**Chlorocebus sabaeus SLC27A1, Solute carrier family 27 member 1**

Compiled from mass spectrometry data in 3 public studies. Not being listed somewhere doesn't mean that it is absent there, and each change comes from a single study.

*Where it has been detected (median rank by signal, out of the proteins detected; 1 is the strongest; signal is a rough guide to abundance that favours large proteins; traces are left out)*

COS-7 cells [rank 1800 of 7900 (1 study)]
Vero E6 cells (Chlorocebus sabaeus with Severe acute respiratory syndrome coronavirus 2) [rank 2500 of 4400 (1 study)]
Vero E6 cells [rank 2500 of 4000 (1 study)]